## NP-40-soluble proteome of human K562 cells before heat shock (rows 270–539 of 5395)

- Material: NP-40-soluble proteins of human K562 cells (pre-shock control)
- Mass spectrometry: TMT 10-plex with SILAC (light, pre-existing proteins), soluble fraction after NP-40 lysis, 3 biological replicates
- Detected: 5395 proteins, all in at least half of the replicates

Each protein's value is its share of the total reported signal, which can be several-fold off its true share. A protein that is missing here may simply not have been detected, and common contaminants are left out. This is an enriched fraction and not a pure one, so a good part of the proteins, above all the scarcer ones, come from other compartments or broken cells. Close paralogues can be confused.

Gene,Share (%),Seen in,Annotated in
EIF4G2,0.073,3/3,
HSPB1,0.073,3/3,cytoplasm and nucleus
RNH1,0.073,3/3,cytoplasm and nucleus
USP14,0.073,3/3,cytoplasm and cell membrane
PCNA,0.073,3/3,nucleus
RRM1,0.073,3/3,cytoplasm
GTF2I,0.073,3/3,cytoplasm and nucleus
PSMC5,0.073,3/3,cytoplasm and nucleus
THRAP3,0.072,3/3,nucleus and nucleoplasm
ABCF1,0.072,3/3,
GDI2,0.072,3/3,cytoplasm and membrane
CAPN1,0.072,3/3,cytoplasm and cell membrane
EIF2S1,0.072,3/3,cytoplasm and stress granule
GFPT1,0.072,3/3,
HNRNPD,0.072,3/3,nucleus and cytoplasm
PSMC3,0.072,3/3,cytoplasm and nucleus
BCAP31,0.072,3/3,endoplasmic reticulum
EIF3G,0.072,3/3,
PKLR,0.071,3/3,
GSTP1,0.071,3/3,cytoplasm and mitochondrion
PHGDH,0.07,3/3,
EIF4A1,0.07,3/3,
PSMA3,0.07,3/3,cytoplasm and nucleus
VDAC1,0.07,3/3,mitochondrion and cell membrane
PARK7,0.07,3/3,
NOLC1,0.07,3/3,
CKB,0.069,3/3,cytoplasm and cytosol
CHD4,0.069,3/3,
UAP1,0.068,3/3,cytoplasm and cytosol
HNRNPL,0.068,3/3,nucleus and nucleoplasm
PSMD11,0.068,3/3,nucleus and cytoplasm
ST13,0.068,3/3,cytoplasm
RIF1,0.068,3/3,nucleus and chromosome
FKBP5,0.068,3/3,cytoplasm and nucleus
TIMM44,0.068,3/3,mitochondrion
MTHFD1L,0.068,3/3,
PSMD12,0.068,3/3,
ZC3HAV1,0.067,3/3,cytoplasm and nucleus
UPF1,0.067,3/3,cytoplasm and p-body
PSMA7,0.067,3/3,cytoplasm and nucleus
RAB11B,0.067,3/3,recycling endosome membrane and cytoplasmic vesicle
RDX,0.067,3/3,cell membrane and cytoplasm
POLR2B,0.067,3/3,
EIF2S2,0.066,3/3,cytoplasm and cytosol
PRRC2C,0.066,3/3,
ZC3H15,0.066,3/3,cytoplasm and nucleus
LBR,0.066,3/3,nucleus and endoplasmic reticulum
USP7,0.065,3/3,nucleus and cytoplasm
SEC31A,0.065,3/3,
CNOT1,0.065,3/3,cytoplasm and p-body
THOP1,0.065,3/3,cytoplasm
POLR2A,0.065,3/3,
PSMD6,0.065,3/3,
SRSF3,0.064,3/3,nucleus and cytoplasm
HNRNPUL1,0.064,3/3,nucleus
GAPVD1,0.064,3/3,membrane and endosome
RALY,0.064,3/3,
DHX15,0.064,3/3,nucleus and nucleolus
ABCF2,0.064,3/3,
YWHAQ,0.064,3/3,cytoplasm
BZW1,0.064,3/3,
PSMC4,0.064,3/3,cytoplasm and nucleus
AFG3L2,0.063,3/3,mitochondrion
NPEPPS,0.063,3/3,
DDX17,0.063,3/3,nucleus and nucleolus
EIF3L,0.063,3/3,
ESYT1,0.063,3/3,endoplasmic reticulum and cell membrane
UQCRC2,0.063,3/3,mitochondrion
TPM3,0.063,3/3,cytoplasm and cytoskeleton
RACK1,0.062,3/3,cell membrane and cytoplasm
VPS35,0.062,3/3,cytoplasm and membrane
LRBA,0.062,3/3,cell membrane and endoplasmic reticulum
CHCHD3,0.062,3/3,
DCTN1,0.061,3/3,
PPP2R1A,0.061,3/3,cytoplasm and nucleus
SLK,0.061,3/3,cytoplasm
DNAJB1,0.061,3/3,cytoplasm and nucleus
PDIA6,0.061,3/3,endoplasmic reticulum and cell membrane
GEMIN5,0.061,3/3,nucleus and nucleoplasm
DRG1,0.061,3/3,nucleus and cytoplasm
TOMM70,0.061,3/3,mitochondrion
ADH5,0.061,3/3,cytoplasm
HNRNPUL2,0.061,3/3,nucleus
MDN1,0.061,3/3,nucleus and nucleolus
SAFB,0.061,3/3,nucleus
EPB41,0.061,3/3,cytoplasm and cytoskeleton
PSMA1,0.061,3/3,cytoplasm and nucleus
PRPF6,0.061,3/3,nucleus and nucleoplasm
SDHA,0.061,3/3,mitochondrion
IDH1,0.06,3/3,cytoplasm and cytosol
OLA1,0.06,3/3,
PNPT1,0.06,3/3,cytoplasm and mitochondrion
RPA1,0.06,3/3,nucleus and pml body
PPM1G,0.06,3/3,cytoplasm and membrane
EEA1,0.06,3/3,cytoplasm and early endosome membrane
P0DN79,0.06,3/3,
KHDRBS1,0.06,3/3,nucleus and cytoplasm
KIF11,0.06,3/3,cytoplasm and cytoskeleton
SF3A1,0.06,3/3,nucleus
RPSA,0.059,3/3,
CARS1,0.059,3/3,cytoplasm
PPID,0.059,3/3,cytoplasm and nucleus
TXNRD1,0.059,3/3,
CLUH,0.059,3/3,
PFAS,0.059,3/3,cytoplasm
LAP3,0.059,3/3,cytoplasm
MAT2A,0.059,3/3,
RPL12,0.058,3/3,cytoplasm
PLIN3,0.058,3/3,lipid droplet and endosome membrane
EFTUD2,0.058,3/3,nucleus
OAT,0.058,3/3,mitochondrion
NNT,0.058,3/3,mitochondrion
HSPA4L,0.058,3/3,cytoplasm and nucleus
ANK1,0.057,3/3,cytoplasm and cytoskeleton
HEMGN,0.057,3/3,nucleus
DCTN2,0.057,3/3,cytoplasm and cytoskeleton
ACIN1,0.057,3/3,
RPS3A,0.057,3/3,cytoplasm and nucleus
USP15,0.057,3/3,cytoplasm and nucleus
NUP155,0.057,3/3,nucleus and nuclear pore complex
RBM14,0.057,3/3,nucleus and nucleolus
HADHB,0.056,3/3,mitochondrion and endoplasmic reticulum
RPS2,0.056,3/3,
ATP6V1A,0.056,3/3,cytoplasm and cytosol
CORO1C,0.056,3/3,cell membrane and cell projection
DDX23,0.056,3/3,nucleus and chromosome
EIF5,0.056,3/3,cytoplasm
MTA2,0.056,3/3,nucleus
AIFM1,0.056,3/3,mitochondrion and cytoplasm
MLLT4,0.056,3/3,
UBA6,0.056,3/3,
API5,0.056,3/3,nucleus and cytoplasm
OPA1,0.056,3/3,mitochondrion
PSMA4,0.056,3/3,cytoplasm and nucleus
KIF5B,0.055,3/3,cytoplasm and cytoskeleton
COPB1,0.055,3/3,cytoplasm and Golgi
CAPRIN1,0.055,3/3,cytoplasm and cytoplasmic ribonucleoprotein granule
CUL1,0.055,3/3,
NHERF1,0.055,3/3,cytoplasm and apical cell membrane
SNRNP70,0.055,3/3,nucleus and nucleoplasm
VDAC2,0.055,3/3,mitochondrion and membrane
DNM1L,0.055,3/3,cytoplasm and cytosol
CS,0.055,3/3,
PUF60,0.054,3/3,nucleus
BUB3,0.054,3/3,nucleus and chromosome
PSMC6,0.054,3/3,
ATP5F1C,0.054,3/3,mitochondrion
XPO7,0.054,3/3,
LARP1,0.054,3/3,cytoplasm and cytoplasmic granule
POLD1,0.054,3/3,
CLINT1,0.054,3/3,cytoplasm and perinuclear region
SRPRA,0.054,3/3,endoplasmic reticulum
RTCB,0.053,3/3,nucleus and cytoplasm
PSMD5,0.053,3/3,
UGP2,0.053,3/3,cytoplasm
TACC3,0.053,3/3,cytoplasm and cytoskeleton
NSF,0.053,3/3,
SRSF6,0.053,3/3,nucleus
FUBP3,0.053,3/3,nucleus
PPIF,0.053,3/3,mitochondrion
SPTB,0.052,3/3,cytoplasm and cytoskeleton
COPB2,0.052,3/3,cytoplasm and cytosol
EEF1D,0.052,3/3,
CMBL,0.052,3/3,cytoplasm and cytosol
UBE2L3,0.052,3/3,nucleus and cytoplasm
GOT1,0.052,3/3,cytoplasm
HMGCS1,0.052,3/3,cytoplasm
ARHGDIA,0.052,3/3,
XPO5,0.052,3/3,nucleus and cytoplasm
EIF4A3,0.052,3/3,nucleus and cytoplasm
SPTBN1,0.052,3/3,cytoplasm and cytoskeleton
RO60,0.052,3/3,cytoplasm
PDS5A,0.052,3/3,nucleus
SRP54,0.052,3/3,nucleus and cytoplasm
CDC5L,0.051,3/3,nucleus and cytoplasm
U2AF2,0.051,3/3,nucleus
GSS,0.051,3/3,
CALU,0.051,3/3,endoplasmic reticulum and Golgi
SAE1,0.051,3/3,nucleus
UBE2M,0.051,3/3,
YWHAG,0.051,3/3,cytoplasm and cytosol
PPP1R12A,0.051,3/3,cytoplasm and cytoskeleton
CCAR1,0.05,3/3,cytoplasm and perinuclear region
RFC4,0.05,3/3,nucleus
EIF5A,0.05,3/3,
AQR,0.05,3/3,nucleus and nucleoplasm
SBDS,0.05,3/3,
NAMPT,0.05,3/3,nucleus and cytoplasm
NRDC,0.05,3/3,
AP2A1,0.05,3/3,cell membrane and membrane
DEK,0.05,3/3,nucleus
PRMT5,0.05,3/3,cytoplasm and nucleus
TFAM,0.05,3/3,mitochondrion
KIAA0368,0.05,2/3,
GRB2,0.05,3/3,nucleus and cytoplasm
SLC3A2,0.05,3/3,
SRSF2,0.05,3/3,
IPO5,0.05,3/3,cytoplasm and nucleus
CUL5,0.05,3/3,nucleus
POR,0.049,3/3,endoplasmic reticulum
ISYNA1,0.049,3/3,cytoplasm
HBS1L,0.049,3/3,cytoplasm
ACAT1,0.049,3/3,
NUP98,0.049,3/3,nucleus and nuclear pore complex
PGAM1,0.049,3/3,
EIF2A,0.049,3/3,
DNM2,0.049,3/3,cytoplasm and cytoskeleton
SERPINB1,0.049,3/3,secreted and cytoplasm
AIMP1,0.049,3/3,nucleus and cytoplasm
IGF2BP3,0.049,3/3,nucleus and cytoplasm
TCEA1,0.049,3/3,nucleus
FHOD1,0.049,3/3,cytoplasm and cytoskeleton
IDH2,0.049,3/3,mitochondrion
EIF3J,0.048,3/3,cytoplasm
LRRC47,0.048,3/3,
ATP6V1C1,0.048,3/3,cytoplasmic vesicle and secretory vesicle
RFC5,0.048,3/3,nucleus
TPP2,0.048,3/3,cytoplasm and nucleus
AK2,0.048,3/3,mitochondrion
GFM1,0.048,3/3,mitochondrion
RPN2,0.048,3/3,endoplasmic reticulum
SUPT5H,0.048,3/3,nucleus
DLAT,0.048,3/3,mitochondrion
UBR5,0.048,3/3,nucleus and cytoplasm
HMBS,0.048,3/3,
DDX21,0.048,3/3,nucleus and nucleolus
CD2AP,0.048,3/3,cytoplasm and cytoskeleton
PPP5C,0.048,3/3,
PSMB5,0.048,3/3,cytoplasm and nucleus
RANGAP1,0.048,3/3,cytoplasm and nucleus
LRRC59,0.047,3/3,microsome membrane and endoplasmic reticulum
GSR,0.047,3/3,mitochondrion and cytoplasm
SRP68,0.047,3/3,cytoplasm and nucleus
PRPF19,0.047,3/3,nucleus and nucleoplasm
KIF4A,0.047,3/3,nucleus and cytoplasm
IDE,0.047,3/3,cytoplasm and cytosol
PSIP1,0.047,3/3,nucleus
CDC27,0.047,3/3,
CAT,0.047,3/3,peroxisome
SNX6,0.047,3/3,
SLC25A3,0.047,3/3,mitochondrion
EDC4,0.047,3/3,cytoplasm and p-body
ATP6V1B2,0.047,3/3,apical cell membrane and melanosome
HSD17B4,0.047,3/3,peroxisome
LETM1,0.047,3/3,mitochondrion
MKI67,0.047,3/3,
RPL6,0.047,3/3,cytoplasm and cytosol
CHORDC1,0.047,3/3,
RUVBL1,0.046,3/3,nucleus and nucleoplasm
HARS1,0.046,3/3,cytoplasm
ATP2A2,0.046,3/3,endoplasmic reticulum and sarcoplasmic reticulum membrane
SUCLG2,0.046,3/3,mitochondrion
RCC1,0.046,3/3,nucleus and chromosome
PNP,0.046,3/3,cytoplasm
PRMT1,0.046,3/3,nucleus and nucleoplasm
BYSL,0.046,3/3,cytoplasm and nucleus
PSMA6,0.046,3/3,
TBRG4,0.046,3/3,mitochondrion
KPNA2,0.046,3/3,cytoplasm and nucleus
U2SURP,0.045,3/3,
EIF3E,0.045,3/3,cytoplasm and nucleus
NOC2L,0.045,3/3,nucleus and nucleoplasm
SMCHD1,0.045,3/3,chromosome
RPS7,0.045,3/3,cytoplasm and cytoskeleton
PGM2,0.045,3/3,cytoplasm and cytosol
ACADM,0.045,3/3,
RBMX,0.045,3/3,nucleus
ACAT2,0.045,3/3,cytoplasm and cytosol
TXLNA,0.045,3/3,
ELAVL1,0.045,3/3,cytoplasm and nucleus